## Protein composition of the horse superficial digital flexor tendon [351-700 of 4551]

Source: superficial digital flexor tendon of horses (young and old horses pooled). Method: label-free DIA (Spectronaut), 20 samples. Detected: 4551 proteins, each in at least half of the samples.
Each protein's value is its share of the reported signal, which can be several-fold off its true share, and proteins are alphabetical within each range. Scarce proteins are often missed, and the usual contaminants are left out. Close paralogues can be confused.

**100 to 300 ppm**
gene_name	protein
A0A3Q2I854	IF rod domain-containing protein
A0A5F5PJ00	Ig-like domain-containing protein
A0A5F5PKI8	Large ribosomal subunit protein uL23 N-terminal domain-containing protein
AAMDC	Adiposis associated Mth938 domain containing
ABHD14B	Abhydrolase domain containing 14B
ACAT1	Acetyl-CoA acetyltransferase, mitochondrial
ACP1	Low molecular weight phosphotyrosine protein phosphatase
ACTA1	Actin, alpha skeletal muscle
ACTN1	Alpha-actinin-1
ADD3	Adducin 3
ADRM1	ADRM1 26S proteasome ubiquitin receptor
AFM	Afamin
AK1	nucleoside-triphosphate--adenylate kinase
AKAP12	A-kinase anchoring protein 12
ALDH1A2	Retinal dehydrogenase 2
ALDH6A1	methylmalonate-semialdehyde dehydrogenase (CoA acylating)
ALDH7A1	aldehyde dehydrogenase (NAD(+))
ALDH9A1	4-trimethylaminobutyraldehyde dehydrogenase
ANXA11	Annexin
ANXA3	Annexin
AOC3	Amine oxidase
AOX1	aldehyde oxidase
AP2B1	AP complex subunit beta
APEX1	DNA-(apurinic or apyrimidinic site) endonuclease
API5	Apoptosis inhibitor 5
APOA4	Apolipoprotein A-IV
APRT	Adenine phosphoribosyltransferase
ARCN1	Coatomer subunit delta
ARF2	ADP-ribosylation factor 2
ARPC3	Actin-related protein 2/3 complex subunit 3
ASPH	Aspartate beta-hydroxylase
ATIC	Bifunctional purine biosynthesis protein ATIC
ATP1B3	Sodium/potassium-transporting ATPase subunit beta
ATP5PD	ATP synthase subunit d, mitochondrial
AZGP1	Alpha-2-glycoprotein 1, zinc-binding
BANF1	Barrier-to-autointegration factor
BST1	ADP-ribosyl cyclase/cyclic ADP-ribose hydrolase
C2	Complement C2
C4BPA	Complement component 4 binding protein alpha
C9	Complement component C9
CA1	Carbonic anhydrase
CA2	Carbonic anhydrase
CALU	Calumenin
CANX	Calnexin
CAPN1	Calpain-1 catalytic subunit
CAPN2	Calpain-2 catalytic subunit
CAPNS1	Calpain small subunit 1
CAPZA2	F-actin-capping protein subunit alpha-2
CAST	Calpastatin
CAV2	Caveolin-2
CAVIN2	Caveolae associated protein 2
CCT3	T-complex protein 1 subunit gamma
CCT4	T-complex protein 1 subunit delta
CCT8	T-complex protein 1 subunit theta
CD109	CD109 molecule
CD34	CD34 molecule
CD81	CD81 molecule
CD99	CD99 molecule (Xg blood group)
CDO1	Cysteine dioxygenase
CHAD	Chondroadherin
CIRBP	Cold-inducible RNA-binding protein
CLIC4	Chloride intracellular channel protein
CLTB	Clathrin light chain
CLTC	Clathrin heavy chain
CNN3	Calponin
CNPY2	Canopy FGF signaling regulator 2
COL14A1	Collagen type XIV alpha 1 chain
COL4A1	Collagen type IV alpha 1 chain
COL4A2	Collagen type IV alpha 2 chain
COPB2	Coatomer subunit beta'
CORO1C	Coronin
COX4I1	Cytochrome c oxidase subunit 4 isoform 1, mitochondrial
CP	Ceruloplasmin
CPSF6	Cleavage and polyadenylation specificity factor subunit 6
CRYZ	Crystallin zeta
CS	Citrate synthase
CSPG4	Chondroitin sulfate proteoglycan 4
CTSB	Cathepsin B
CTSD	Cathepsin D
CTSV	Cathepsin V
CTTN	Cortactin
CYGB	Cytoglobin
DAZAP1	DAZ associated protein 1
DBI	Acyl-CoA-binding protein
DDOST	Dolichyl-diphosphooligosaccharide--protein glycosyltransferase 48 kDa subunit
DDX39B	Spliceosome RNA helicase DDX39B
DDX5	RNA helicase
DLST	Dihydrolipoyllysine-residue succinyltransferase component of 2-oxoglutarate dehydrogenase complex, mitochondrial
DRA	MHC class II DR alpha chain
ECHS1	Enoyl-CoA hydratase, mitochondrial
EEF1B2	Eukaryotic translation elongation factor 1 beta 2
EEF1D	Elongation factor 1-delta
EHD3	EH domain containing 3
EIF4A1	ATP-dependent RNA helicase
EIF4H	Eukaryotic translation initiation factor 4H
EIF5A2	Eukaryotic translation initiation factor 5A
EMD	Emerin
ENTPD1	Ectonucleoside triphosphate diphosphohydrolase 1
EPB41L2	Erythrocyte membrane protein band 4.1 like 2
EPS8	Epidermal growth factor receptor pathway substrate 8
EQMCE1	MHC class I antigen 3.7
ERP29	Endoplasmic reticulum resident protein 29
ESD	S-formylglutathione hydrolase
F13A1	Coagulation factor XIII A chain
F6ZNY8	E2 ubiquitin-conjugating enzyme
F7BYD1	ATP synthase subunit
F7DAH0	Chloride intracellular channel protein 1
FABP3	Fatty acid-binding protein, heart
FABP4	Fatty acid-binding protein, adipocyte
FAM171B	Family with sequence similarity 171 member B
FAM185A	Family with sequence similarity 185 member A
FERMT2	FERM domain containing kindlin 2
FHL1	Four and a half LIM domains 1
FKBP2	peptidylprolyl isomerase
FLNC	Filamin C
FOLR2	Folate receptor beta
FSCN1	Fascin
FTH1	Ferritin heavy chain
G6PD	Glucose-6-phosphate 1-dehydrogenase
GALM	Galactose mutarotase
GBP6	Guanylate binding protein family member 6
GC	Vitamin D-binding protein
GDI2	Rab GDP dissociation inhibitor
GLA	Alpha-galactosidase
GLIPR2	GLI pathosis related 2
GLO1	Lactoylglutathione lyase
GLOD4	Glyoxalase domain containing 4
GLT8D2	Glycosyltransferase 8 domain containing 2
GNAI3	Guanine nucleotide-binding protein G(i) subunit alpha-3
GNAS	Adenylate cyclase-stimulating G alpha protein
GPD1L	Glycerol-3-phosphate dehydrogenase
GPI	Glucose-6-phosphate isomerase
H1-0	Histone H1.0
HADHA	enoyl-CoA hydratase
HAPLN3	Hyaluronan and proteoglycan link protein 3
HDAC2	Histone deacetylase 2
HDGF	Heparin binding growth factor
HDGFL2	Hepatoma-derived growth factor-related protein 2
HDGFL3	HDGF like 3
HNMT	Histamine N-methyltransferase
HNRNPDL	Heteroous nuclear ribonucleoprotein D like
HNRNPH1	Heteroous nuclear ribonucleoprotein H1
HNRNPM	Heteroous nuclear ribonucleoprotein M
HNRNPU	Heteroous nuclear ribonucleoprotein U
HNRNPUL2	Heterogeneous nuclear ribonucleoprotein U like 2
HP1BP3	Heterochromatin protein 1-binding protein 3
HSD17B12	Very-long-chain 3-oxoacyl-CoA reductase
HSPA2	Heat shock-related 70 kDa protein 2
HSPE1	10 kDa heat shock protein, mitochondrial
IDH1	Isocitrate dehydrogenase
IFI30	IFI30 lysosomal thiol reductase
IGFBP6	Insulin like growth factor binding protein 6
ILF3	Interleukin enhancer binding factor 3
ITGA1	Integrin subunit alpha 1
ITGA5	Integrin subunit alpha 5
ITGB4	Integrin beta
ITIH3	Inter-alpha-trypsin inhibitor heavy chain H3
ITIH4	Inter-alpha-trypsin inhibitor heavy chain 4
ITIH5	Inter-alpha-trypsin inhibitor heavy chain 5
K9K202	Cell division control protein 42 homolog
K9K211	RRM domain-containing protein
KCTD12	Potassium channel tetramerization domain containing 12
KHSRP	KH-type splicing regulatory protein
KNG1	Kininogen 1
KRAS	KRAS proto-onco, GTPase
LAMA4	Laminin subunit alpha 4
LAP3	Cytosol aminopeptidase
LEMD2	LEM domain nuclear envelope protein 2
LIMS1	LIM and senescent cell antigen-like-containing domain protein
LIMS2	LIM zinc finger domain containing 2
LMCD1	LIM and cysteine rich domains 1
LMOD1	Leiomodin 1
LOC100050599	Microtubule associated protein RP/EB family member 3
LOC100050760	Cystatin domain-containing protein
LOC100050992	Carboxylic ester hydrolase
LOC100051065	Carboxylic ester hydrolase
LOC100051562	Lipocalin/cytosolic fatty-acid binding domain-containing protein
LOC100053601	Lipocalin/cytosolic fatty-acid binding domain-containing protein
LOC100054601	Xanthine dehydrogenase/oxidase
LOC100055927	Acyl-CoA thioester hydrolase/bile acid-CoA amino acid N-acetyltransferase domain-containing protein
LOC100057176	Sushi domain-containing protein
LOC100058290	Glutathione S-transferase
LOC102149234	Adenylyl cyclase-associated protein
LOC111771821	40S ribosomal protein S4
LOC111772179	MICOS complex subunit
LOC111772300	Acidic leucine-rich nuclear phosphoprotein 32 family member
LOC111772418	Elongin-A
LPP	LIM domain containing preferred translocation partner in lipoma
LRG1	Leucine rich alpha-2-glycoprotein 1
LRP1	LDL receptor related protein 1
LRRC15	Leucine rich repeat containing 15
LYZ	lysozyme
MAOA	Amine oxidase [flavin-containing] A
MAPRE3	Microtubule associated protein RP/EB family member 3
MCAM	Melanoma cell adhesion molecule
MECP2	Methyl-CpG-binding protein 2
MFAP5	Microfibril associated protein 5
MFRP	Membrane frizzled-related protein
MGST3	Microsomal glutathione S-transferase 3
MPZ	Myelin protein P0
MTDH	Metadherin
MTHFD1	C-1-tetrahydrofolate synthase, cytoplasmic
MYADM	Myeloid associated differentiation marker
MYDGF	Myeloid derived growth factor
MYH14	Myosin heavy chain 14
MYLK	Myosin light chain kinase, smooth muscle
MYO1C	Myosin IC
MYOF	Myoferlin
NACA	NAC-A/B domain-containing protein
NANS	N-acetylneuraminate synthase
NAPA	NSF attachment protein alpha
NASP	Nuclear autoantigenic sperm protein
NAXE	NAD(P)H-hydrate epimerase
NIBAN1	Niban apoptosis regulator 1
NID1	Nidogen 1
NPM1	Nucleophosmin
NUDT5	Nudix hydrolase 5
OAT	Ornithine aminotransferase
OLFML1	Olfactomedin like 1
OLFML3	Olfactomedin like 3
P38029	Alpha-1-antiproteinase 2
PA2G4	Proliferation-associated 2G4
PABPC1	Polyadenylate-binding protein
PACSIN2	Protein kinase C and casein kinase substrate in neurons 2
PAFAH1B1	Platelet-activating factor acetylhydrolase IB subunit alpha
PAFAH1B2	1-alkyl-2-acetylglycerophosphocholine esterase
PAICS	PurE domain-containing protein
PARVA	Parvin alpha
PCOLCE2	Procollagen C-endopeptidase enhancer 2
PDHA1	Pyruvate dehydrogenase E1 component subunit alpha
PDHB	Pyruvate dehydrogenase E1 component subunit beta
PDIA4	Protein disulfide-isomerase
PDIA6	Protein disulfide-isomerase A6
PEPD	Peptidase D
PGAM2	Phosphoglycerate mutase
PGFS	Aldo-keto reductase family 1 member C23-like protein
PGLS	6-phosphogluconolactonase
PGM2	Phosphoglucomutase 2
PGRMC1	Membrane-associated progesterone receptor component 1
PGRMC2	Progesterone receptor membrane component 2
PHB1	Prohibitin
PHB2	Prohibitin
PLA2G2A	Phospholipase A2
PLG	Plasminogen
PLIN3	Perilipin 3
PLXDC2	Plexin domain containing 2
PODN	Podocan
PRDX2	Peroxiredoxin-2
PRDX3	Thioredoxin-dependent peroxide reductase, mitochondrial
PRKCSH	Glucosidase 2 subunit beta
PRMT5	Protein arginine N-methyltransferase 5
PROCR	Protein C receptor
PSMA1	Proteasome subunit alpha type
PSMA5	Proteasome subunit alpha type
PSMC2	26S proteasome regulatory subunit 7
PSMC3	Proteasome 26S subunit, ATPase 3
PSME1	Proteasome activator complex subunit 1
PSPC1	Paraspeckle component 1
PTGES3	Prostaglandin E synthase 3
PTGR1	Prostaglandin reductase 1
PTMA	Prothymosin alpha
PTPA	Serine/threonine-protein phosphatase 2A activator
RAB1B	small monomeric GTPase
RAB22A	RAB22A, member RAS onco family
RAB23	RAB23, member RAS onco family
RAB2A	Ras-related protein Rab-2A
RAB6B	RAB6B, member RAS oncogene family
RANBP1	RAN binding protein 1
RBM3	RNA binding motif protein 3
RBMX	RNA-binding motif protein, X chromosome
RCN3	Reticulocalbin 3
RHOA	Transforming protein RhoA
RPL10A	Ribosomal protein
RPL12	Large ribosomal subunit protein uL11
RPL22	Large ribosomal subunit protein eL22
RPL24	Large ribosomal subunit protein eL24
RPL27A	Large ribosomal subunit protein uL15
RPL30	Large ribosomal subunit protein eL30
RPL31	Large ribosomal subunit protein eL31
RPS12	40S ribosomal protein S12
RPS19	Ribosomal protein S19
RPS25	40S ribosomal protein S25
RPS3A	Small ribosomal subunit protein eS1
RPS6	40S ribosomal protein S6
RPS7	40S ribosomal protein S7
RPS8	40S ribosomal protein S8
RUVBL1	RuvB-like helicase
S100A6	Protein S100-A6
SARNP	SAP domain containing ribonucleoprotein
SCARB2	Scavenger receptor class B member 2
SDHA	Succinate dehydrogenase [ubiquinone] flavoprotein subunit, mitochondrial
SEPTIN11	Septin
SERPINA3	Serpin family A member 3
SH3GL1	Endophilin-A2
SLC1A4	Amino acid transporter
SLC25A3	Solute carrier family 25 member 3
SLC25A5	ADP/ATP translocase
SLC4A1	Anion exchange protein
SNRNP70	U1 small nuclear ribonucleoprotein 70 kDa
SNU13	Ribonucloprotein
SNX1	Sorting nexin 1
SNX2	Sorting nexin-2
SNX5	Sorting nexin
SORBS2	Sorbin and SH3 domain containing 2
SPON2	Spondin 2
SRI	Sorcin
SRPX2	Sushi repeat-containing protein SRPX2
SRSF4	Serine and arginine rich splicing factor 4
SRSF7	Serine and arginine rich splicing factor 7
STX7	Syntaxin-7
SUB1	Activated RNA polymerase II transcriptional coactivator p15
SUMO2	Ubiquitin-like domain-containing protein
SUN2	Sad1 and UNC84 domain containing 2
SYNM	Synemin
TARS2	threonine--tRNA ligase
TIMP2	Metalloproteinase inhibitor 2
TIMP3	Metalloproteinase inhibitor 3
TINAGL1	Tubulointerstitial nephritis antigen like 1
TLN1	Talin 1
TM4SF1	Transmembrane 4 L six family member 1
TMED7	Transmembrane p24 trafficking protein 7
TMEM109	Transmembrane protein 109
TMOD3	Tropomodulin 3
TNS1	Tensin 1
TOR1AIP1	Torsin-1A-interacting protein 1
TPD52L2	TPD52 like 2
TPM1	Tropomyosin 1
TRIM28	Tripartite motif containing 28
TSN	Translin
TTR	Transthyretin
TUBA4A	Tubulin alpha-4A chain
TXNDC17	Thioredoxin domain-containing protein 17
UBA1	E1 ubiquitin-activating enzyme
UBE2D3	UBC core domain-containing protein
UBE2V1	Ubiquitin-conjugating enzyme E2 variant 1
UBE2V2	Ubiquitin-conjugating enzyme E2 variant 2
UCHL1	Ubiquitin carboxyl-terminal hydrolase isozyme L1
UCHL5	Ubiquitin carboxyl-terminal hydrolase
UGDH	UDP-glucose 6-dehydrogenase
UGP2	UTP--glucose-1-phosphate uridylyltransferase
UTRN	Utrophin
VAPB	VAMP associated protein B and C
VAT1	Vesicle amine transport 1
VDAC1	Voltage-dependent anion-selective channel protein 1
VIT	Vitrin
WARS1	Tryptophan--tRNA ligase, cytoplasmic
XPO1	Exportin 1
ZFYVE26	Zinc finger FYVE domain-containing protein 26
ZPR1	ZPR1 zinc finger
ZYX	Zyxin